== Secreted phosphoprotein 24 (SPP2), Homo sapiens ==

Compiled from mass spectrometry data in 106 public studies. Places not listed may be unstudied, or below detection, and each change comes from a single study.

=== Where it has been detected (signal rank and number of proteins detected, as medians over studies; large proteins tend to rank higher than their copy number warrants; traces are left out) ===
- skull: no. 210 of 4200 (2 studies, 120 to 290)
- vertebral bone: no. 64 of 360 (1 study)
- skull bone marrow: no. 240 of 4300 (1 study)
- arterial media: no. 97 of 670 (1 study)
- meninges: no. 220 of 3100 (1 study)
- articular cartilage: no. 250 of 3800 (2 studies, 240 to 270)
- carotid atherosclerotic plaque: no. 270 of 4400 (1 study)
- dentin: no. 55 of 120 (1 study)
- dental calculus (microbial community with Homo sapiens): no. 48 of 70 (1 study)
- tooth dentine: no. 63 of 120 (1 study)
- exhaled breath condensate (Homo sapiens with Mycobacterium tuberculosis): no. 170 of 240 (1 study)
- blood plasma: no. 250 of 520 (20 studies, middle half 230 to 290)
- exhaled breath condensate: no. 190 of 270 (1 study)
- liver spheroids: no. 930 of 5900 (1 study)
- blood serum: no. 250 of 440 (13 studies, middle half 210 to 260)
- aortic valve: no. 780 of 3800 (1 study)
- vertebral bone marrow: no. 350 of 760 (1 study)
- right atrial appendage: no. 900 of 3900 (1 study)
- surgical drain fluid: no. 720 of 1700 (1 study)
- follicular fluid: no. 570 of 980 (1 study)
- sonicate fluid: no. 960 of 2700 (1 study)
- hepatocyte spheroids: no. 1000 of 3200 (3 studies, 730 to 2300)
- femoral artery: no. 1200 of 3600 (1 study)
- glomeruli: no. 1200 of 3800 (2 studies, 820 to 1600)
- mitral valve: no. 1200 of 3000 (1 study)
- thoracic aorta: no. 1800 of 6800 (1 study)
- mural thrombus: no. 910 of 1700 (1 study)
- drain fluid: no. 980 of 1500 (1 study)
- pelvis: no. 1900 of 5400 (1 study)
- olfactory mucosa: no. 1600 of 3300 (1 study)
- soleus muscle: no. 2100 of 5800 (1 study)
- carotid artery: no. 1300 of 2200 (1 study)
- vertebra bone marrow: no. 2400 of 5400 (1 study)
- cartilage chondrocytes: no. 1800 of 3100 (1 study)
- kidney: no. 2300 of 4600 (2 studies, 1600 to 3100)
- craniopharyngioma: no. 2100 of 3600 (1 study)
- pelvis bone marrow: no. 2800 of 5500 (1 study)
- liver: no. 2900 of 5000 (2 studies, 2500 to 3200)
- articular chondrocytes: no. 3500 of 7200 (1 study)
- vertebra: no. 3200 of 5700 (1 study)
- umbilical vein endothelial cells: no. 3600 of 6700 (1 study)
- kidney tubulointerstitium: no. 3800 of 6800 (1 study)
- metastatic pancreatic ductal adenocarcinoma tumor: no. 4700 of 7000 (1 study)
- lung: no. 6100 of 9800 (2 studies, 5400 to 6800)

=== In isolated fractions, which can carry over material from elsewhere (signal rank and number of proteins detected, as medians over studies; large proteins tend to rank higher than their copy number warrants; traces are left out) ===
- blood plasma, depleted of abundant proteins: no. 180 of 1900 (8 studies, middle half 130 to 230)
- blood plasma, extracellular vesicles: no. 200 of 930 (3 studies, 68 to 210)
- blood serum, depleted of abundant proteins: no. 170 of 660 (6 studies, 66 to 260)

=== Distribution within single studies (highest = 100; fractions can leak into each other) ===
- skull 100, pelvis 14, vertebra 6
- fractions of blood plasma: extracellular vesicles 100, depleted of abundant proteins 16
- fractions of MDA-MB-231 cells: large extracellular vesicles 100, small extracellular vesicles 10, motile vesicles 1, blebbisomes 1

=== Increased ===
- subarachnoid hemorrhage vs control, in cerebrospinal fluid from human patients: 2.5× (n=4)
- dense deposit disease vs C3 glomerulonephritis, in laser-microdissected glomeruli from formalin-fixed kidney biopsies of people: 4.3× (n=12)
- hydrogen peroxide (2 h, lysed 24 h later) vs untreated, in proliferative early-passage human IMR90 lung fibroblasts: 1.8× (n=3)
- signet ring carcinoma cells vs non-cancerous epithelial cells, in laser-microdissected cells from formalin-fixed prostate tissue of a patient with signet ring cell carcinoma: quantified only in signet ring cells (n=3)
- CKD stage 5 vs healthy controls, in urine of adult people: 4.1× (n=6)
- CKD stage 5 vs CKD stage 1, in urine of adult people: 4.6× (n=9)
- recipients 4 weeks after transplantation vs donors before transplantation, in urine of people in living kidney transplantation: 4.9× (n=23)
- reconditioning with whole blood vs decellularized, in tissue-engineered human veins: 3.7× (n=15)

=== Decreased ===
- bacterial infection vs viral infection, in blood plasma of children, depleted of 12 abundant proteins: 2.1× (n=38)
- end of surgery vs before surgery, in serum of patients undergoing elective major surgery: 3.3× (n=20)
- first postoperative day vs before surgery, in serum of patients undergoing elective major surgery: 2.5× (n=20)
- ARDS vs healthy controls, in serum from human adults: 2.3× (n=5)
- rosiglitazone vs solvent control, in adipocytes differentiated in culture from stromal vascular fraction cells of human subcutaneous adipose tissue: 2.1× (n=7)
- serum-free substitute vs fetal bovine serum at seeding, 1 week culture, in 3D spheroids of primary human hepatocytes: 14× (n=4)
- serum-free substitute vs fetal bovine serum at seeding, 2 weeks culture, in 3D spheroids of primary human hepatocytes: 2.3× (n=4)
- serum-free substitute vs fetal bovine serum at seeding, 3 weeks culture, in 3D spheroids of primary human hepatocytes: 1.9× (n=4)
- Inflachromene (5 days) vs untreated, in proliferative early-passage human IMR90 lung fibroblasts: 3× (n=3)
- erdafitinib-resistant vs parental, in human JMSU1 bladder cancer cells: 3.4× (n=3)
- hepatocellular carcinoma tumor vs adjacent non-tumorous liver, in immune cell-depleted cell pellets (tumor, hepatocyte and stromal cells) from liver tissue of patients with hepatocellular carcinoma: 2× (n=29)
- squamous cell carcinoma vs adenocarcinoma, in early-stage non-small cell lung cancer tumours: 1.3× (n=32)
- postoperative leakage vs no leakage, day 3 after surgery, in postoperative abdominal drain fluid from patients after pancreatic surgery: 2.7× (n=14)

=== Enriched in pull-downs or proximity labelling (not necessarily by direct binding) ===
- streptolysin O pull-down vs C5a peptidase pull-down, in pooled human plasma affinity-enriched on Strep-Tactin resin with a tagged bait: quantified only in SLO bait (n=3, technical repeats)
- streptolysin O pull-down vs GFP alone, plasma diluted to 50%, in Strep-Tactin pull-downs from pooled human blood plasma: 4.5× (n=3, technical repeats)
- guanidine-extracted ECM-enriched fraction vs tissue lysis buffer soluble fraction, in engineered vascular tissues (fibrin-based 3D hydrogels) from primary human aortic smooth muscle cells, deglycosylated: 11× (n=7)

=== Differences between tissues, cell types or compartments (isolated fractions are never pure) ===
- anion exchange late peak vs early peak, in guanidine-HCl extracts of thoracic aortic aneurysm tissue from patients: 27× lower (n=3)
- skull vs pelvis, in Homo sapiens: 6.9× higher (n=15)
- skull vs vertebra, in Homo sapiens: 15× higher (n=15)

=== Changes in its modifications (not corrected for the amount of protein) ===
- S170 phosphorylation (Q13103): CRP-XL (10 µg/ml, 5 min) vs resting, in washed blood platelets from healthy adult volunteers: 1.5× lower (n=5)